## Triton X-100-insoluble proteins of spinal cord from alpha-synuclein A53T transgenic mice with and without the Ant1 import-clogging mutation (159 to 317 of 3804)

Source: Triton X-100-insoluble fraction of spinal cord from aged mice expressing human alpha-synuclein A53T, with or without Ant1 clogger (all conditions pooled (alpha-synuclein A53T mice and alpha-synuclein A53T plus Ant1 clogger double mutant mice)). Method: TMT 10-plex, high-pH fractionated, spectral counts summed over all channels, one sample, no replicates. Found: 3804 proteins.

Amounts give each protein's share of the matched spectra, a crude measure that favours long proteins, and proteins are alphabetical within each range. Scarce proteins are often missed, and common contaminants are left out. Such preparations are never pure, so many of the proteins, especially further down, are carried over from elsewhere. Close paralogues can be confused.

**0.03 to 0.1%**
{"gene": "Aars1", "protein": "Alanine--tRNA ligase, cytoplasmic"}
{"gene": "Abat", "protein": "4-aminobutyrate aminotransferase, mitochondrial"}
{"gene": "Acly", "protein": "ATP-citrate synthase"}
{"gene": "Actn1", "protein": "Alpha-actinin-1"}
{"gene": "Actr1a", "protein": "Alpha-centractin"}
{"gene": "Adam23", "protein": "Disintegrin and metalloproteinase domain-containing protein 23"}
{"gene": "Agrn", "protein": "Agrin"}
{"gene": "Ahcyl1", "protein": "S-adenosylhomocysteine hydrolase-like protein 1"}
{"gene": "Ank1", "protein": "Ankyrin-1"}
{"gene": "Ank3", "protein": "Ankyrin-3"}
{"gene": "Anxa2", "protein": "Annexin A2"}
{"gene": "Anxa5", "protein": "Annexin A5"}
{"gene": "Ap2m1", "protein": "AP-2 complex subunit mu"}
{"gene": "Aqp4", "protein": "Aquaporin-4"}
{"gene": "Arf1", "protein": "ADP-ribosylation factor 1"}
{"gene": "Arhgdia", "protein": "Rho GDP-dissociation inhibitor 1"}
{"gene": "Atp5pb", "protein": "ATP synthase peripheral stalk subunit b, mitochondrial"}
{"gene": "Atp6v0d1", "protein": "V-type proton ATPase subunit d 1"}
{"gene": "Atp6v1c1", "protein": "V-type proton ATPase subunit C 1"}
{"gene": "Atp6v1h", "protein": "V-type proton ATPase subunit H"}
{"gene": "Bcan", "protein": "Brevican core protein"}
{"gene": "Bin1", "protein": "Myc box-dependent-interacting protein 1"}
{"gene": "Ca2", "protein": "Carbonic anhydrase 2"}
{"gene": "Camk2g", "protein": "Calcium/calmodulin-dependent protein kinase type II subunit gamma"}
{"gene": "Cand1", "protein": "Cullin-associated NEDD8-dissociated protein 1"}
{"gene": "Canx", "protein": "Calnexin"}
{"gene": "Capzb", "protein": "F-actin-capping protein subunit beta"}
{"gene": "Cct3", "protein": "T-complex protein 1 subunit gamma"}
{"gene": "Cct8", "protein": "T-complex protein 1 subunit theta"}
{"gene": "Cd81", "protein": "CD81 antigen"}
{"gene": "Cfl1", "protein": "Cofilin-1"}
{"gene": "Ckmt1", "protein": "Creatine kinase U-type, mitochondrial"}
{"gene": "Clasp1", "protein": "CLIP-associating protein 1"}
{"gene": "Clasp2", "protein": "CLIP-associating protein 2"}
{"gene": "Cltb", "protein": "Clathrin light chain B"}
{"gene": "Col6a3", "protein": "Collagen alpha-3(VI) chain"}
{"gene": "Cox4i1", "protein": "Cytochrome c oxidase subunit 4 isoform 1, mitochondrial"}
{"gene": "Cox5a", "protein": "Cytochrome c oxidase subunit 5A, mitochondrial"}
{"gene": "Ctnna2", "protein": "Catenin alpha-2"}
{"gene": "Ctnna3", "protein": "Catenin alpha-3"}
{"gene": "Dbn1", "protein": "Drebrin"}
{"gene": "Dctn1", "protein": "Dynactin subunit 1"}
{"gene": "Ddx3x", "protein": "ATP-dependent RNA helicase DDX3X"}
{"gene": "Ddx5", "protein": "Probable ATP-dependent RNA helicase DDX5"}
{"gene": "Dhx9", "protein": "ATP-dependent RNA helicase A"}
{"gene": "Dlat", "protein": "Dihydrolipoyllysine-residue acetyltransferase component of pyruvate dehydrogenase complex, mitochondrial"}
{"gene": "Dld", "protein": "Dihydrolipoyl dehydrogenase, mitochondrial"}
{"gene": "Dlg4", "protein": "Disks large homolog 4"}
{"gene": "Dlst", "protein": "Dihydrolipoyllysine-residue succinyltransferase component of 2-oxoglutarate dehydrogenase complex, mitochondrial"}
{"gene": "Dmxl2", "protein": "DmX-like protein 2"}
{"gene": "Eef1a1", "protein": "Elongation factor 1-alpha 1"}
{"gene": "Eef2", "protein": "Elongation factor 2"}
{"gene": "Eif3a", "protein": "Eukaryotic translation initiation factor 3 subunit A"}
{"gene": "Epb41l1", "protein": "Band 4.1-like protein 1"}
{"gene": "Ermn", "protein": "Ermin"}
{"gene": "Flna", "protein": "Filamin-A"}
{"gene": "Flot1", "protein": "Flotillin-1"}
{"gene": "Gap43", "protein": "Neuromodulin"}
{"gene": "Gja1", "protein": "Gap junction alpha-1 protein"}
{"gene": "Glud1", "protein": "Glutamate dehydrogenase 1, mitochondrial"}
{"gene": "Gnai2", "protein": "Guanine nucleotide-binding protein G(i) subunit alpha-2"}
{"gene": "Gnb2", "protein": "Guanine nucleotide-binding protein G(I)/G(S)/G(T) subunit beta-2"}
{"gene": "Gng12", "protein": "Guanine nucleotide-binding protein G(I)/G(S)/G(O) subunit gamma-12"}
{"gene": "Got1", "protein": "Aspartate aminotransferase, cytoplasmic"}
{"gene": "Got2", "protein": "Aspartate aminotransferase, mitochondrial"}
{"gene": "Gphn", "protein": "Gephyrin"}
{"gene": "Gpi", "protein": "Glucose-6-phosphate isomerase"}
{"gene": "Gsn", "protein": "Gelsolin"}
{"gene": "Gstm1", "protein": "Glutathione S-transferase Mu 1"}
{"gene": "Hnrnpm", "protein": "Heterogeneous nuclear ribonucleoprotein M"}
{"gene": "Hnrnpu", "protein": "Heterogeneous nuclear ribonucleoprotein U"}
{"gene": "Hnrnpul2", "protein": "Heterogeneous nuclear ribonucleoprotein U-like protein 2"}
{"gene": "Hpcal1", "protein": "Hippocalcin-like protein 1"}
{"gene": "Hsp90ab1", "protein": "Heat shock protein HSP 90-beta"}
{"gene": "Hspa5", "protein": "Endoplasmic reticulum chaperone BiP"}
{"gene": "Hspd1", "protein": "60 kDa heat shock protein, mitochondrial"}
{"gene": "Iqsec1", "protein": "IQ motif and SEC7 domain-containing protein 1"}
{"gene": "Kcna1", "protein": "Potassium voltage-gated channel subfamily A member 1"}
{"gene": "Kif2a", "protein": "Kinesin-like protein KIF2A"}
{"gene": "Lama5", "protein": "Laminin subunit alpha-5"}
{"gene": "Ldhb", "protein": "L-lactate dehydrogenase B chain"}
{"gene": "Lgi3", "protein": "Leucine-rich repeat LGI family member 3"}
{"gene": "Lmnb2", "protein": "Lamin-B2"}
{"gene": "Mag", "protein": "Myelin-associated glycoprotein"}
{"gene": "Mdh1", "protein": "Malate dehydrogenase, cytoplasmic"}
{"gene": "Mdh2", "protein": "Malate dehydrogenase, mitochondrial"}
{"gene": "Myl12b", "protein": "Myosin regulatory light chain 12B"}
{"gene": "Myo18a", "protein": "Unconventional myosin-XVIIIa"}
{"gene": "Napb", "protein": "Beta-soluble NSF attachment protein"}
{"gene": "Ndufa10", "protein": "NADH dehydrogenase [ubiquinone] 1 alpha subcomplex subunit 10, mitochondrial"}
{"gene": "Ndufa4", "protein": "Cytochrome c oxidase subunit NDUFA4"}
{"gene": "Ndufa9", "protein": "NADH dehydrogenase [ubiquinone] 1 alpha subcomplex subunit 9, mitochondrial"}
{"gene": "Ndufs2", "protein": "NADH dehydrogenase [ubiquinone] iron-sulfur protein 2, mitochondrial"}
{"gene": "Ndufv1", "protein": "NADH dehydrogenase [ubiquinone] flavoprotein 1, mitochondrial"}
{"gene": "Nfasc", "protein": "Neurofascin"}
{"gene": "Nme1", "protein": "Nucleoside diphosphate kinase A"}
{"gene": "Npm1", "protein": "Nucleophosmin"}
{"gene": "Ogdhl", "protein": "2-oxoglutarate dehydrogenase-like, mitochondrial"}
{"gene": "Pabpc1", "protein": "Polyadenylate-binding protein 1"}
{"gene": "Pacsin1", "protein": "Protein kinase C and casein kinase substrate in neurons protein 1"}
{"gene": "Palm", "protein": "Paralemmin-1"}
{"gene": "Pclo", "protein": "Protein piccolo"}
{"gene": "Pfkp", "protein": "ATP-dependent 6-phosphofructokinase, platelet type"}
{"gene": "Pgam1", "protein": "Phosphoglycerate mutase 1"}
{"gene": "Phb2", "protein": "Prohibitin-2"}
{"gene": "Plcb1", "protein": "1-phosphatidylinositol 4,5-bisphosphate phosphodiesterase beta-1"}
{"gene": "Ppp2r1a", "protein": "Serine/threonine-protein phosphatase 2A 65 kDa regulatory subunit A alpha isoform"}
{"gene": "Rab1a", "protein": "Ras-related protein Rab-1A"}
{"gene": "Rala", "protein": "Ras-related protein Ral-A"}
{"gene": "Rap1a", "protein": "Ras-related protein Rap-1A"}
{"gene": "Rasa3", "protein": "Ras GTPase-activating protein 3"}
{"gene": "Rbmxl1", "protein": "RNA binding motif protein, X-linked-like-1"}
{"gene": "Rcn2", "protein": "Reticulocalbin-2"}
{"gene": "Rpl10", "protein": "Large ribosomal subunit protein uL16"}
{"gene": "Rpl3", "protein": "Large ribosomal subunit protein uL3"}
{"gene": "Rpl4", "protein": "Large ribosomal subunit protein uL4"}
{"gene": "Rpl5", "protein": "Large ribosomal subunit protein uL18"}
{"gene": "Rplp0", "protein": "Large ribosomal subunit protein uL10"}
{"gene": "Rps18", "protein": "Small ribosomal subunit protein uS13"}
{"gene": "Rps19", "protein": "Small ribosomal subunit protein eS19"}
{"gene": "Rps3", "protein": "Small ribosomal subunit protein uS3"}
{"gene": "Rps3a", "protein": "Small ribosomal subunit protein eS1"}
{"gene": "Rps4x", "protein": "Small ribosomal subunit protein eS4"}
{"gene": "Rrbp1", "protein": "Ribosome-binding protein 1"}
{"gene": "Rtn4", "protein": "Reticulon-4"}
{"gene": "Septin8", "protein": "Septin-8"}
{"gene": "Slc25a11", "protein": "Mitochondrial 2-oxoglutarate/malate carrier protein"}
{"gene": "Slc25a4", "protein": "ADP/ATP translocase 1"}
{"gene": "Sorbs1", "protein": "Sorbin and SH3 domain-containing protein 1"}
{"gene": "Sptbn4", "protein": "Spectrin beta chain"}
{"gene": "Srcin1", "protein": "SRC kinase signaling inhibitor 1"}
{"gene": "Srsf1", "protein": "Serine/arginine-rich splicing factor 1"}
{"gene": "Stip1", "protein": "Stress-induced-phosphoprotein 1"}
{"gene": "Stx1b", "protein": "Syntaxin-1B"}
{"gene": "Sucla2", "protein": "Succinate--CoA ligase [ADP-forming] subunit beta, mitochondrial"}
{"gene": "Sv2a", "protein": "Synaptic vesicle glycoprotein 2A"}
{"gene": "Syn1", "protein": "Synapsin-1"}
{"gene": "Synm", "protein": "Synemin"}
{"gene": "Syt2", "protein": "Synaptotagmin-2"}
{"gene": "Tf", "protein": "Serotransferrin"}
{"gene": "Thrap3", "protein": "Thyroid hormone receptor-associated protein 3"}
{"gene": "Thy1", "protein": "Thy-1 membrane glycoprotein"}
{"gene": "Tjp1", "protein": "Tight junction protein 1"}
{"gene": "Tjp2", "protein": "Tight junction protein 2"}
{"gene": "Tkt", "protein": "Transketolase"}
{"gene": "Tln1", "protein": "Talin-1"}
{"gene": "Tmod2", "protein": "Tropomodulin-2"}
{"gene": "Tomm70", "protein": "Mitochondrial import receptor subunit TOM70"}
{"gene": "Tpi1", "protein": "Triosephosphate isomerase"}
{"gene": "Tufm", "protein": "Elongation factor Tu, mitochondrial"}
{"gene": "Uba1", "protein": "Ubiquitin-like modifier-activating enzyme 1"}
{"gene": "Ubr4", "protein": "E3 ubiquitin-protein ligase UBR4"}
{"gene": "Uqcrb", "protein": "Cytochrome b-c1 complex subunit 7"}
{"gene": "Uqcrfs1", "protein": "Cytochrome b-c1 complex subunit Rieske, mitochondrial"}
{"gene": "Utrn", "protein": "Utrophin"}
{"gene": "Vcan", "protein": "Versican core protein"}
{"gene": "Vdac3", "protein": "Non-selective voltage-gated ion channel VDAC3"}
{"gene": "Ywhaq", "protein": "14-3-3 protein theta"}
{"gene": "Ywhaz", "protein": "14-3-3 protein zeta/delta"}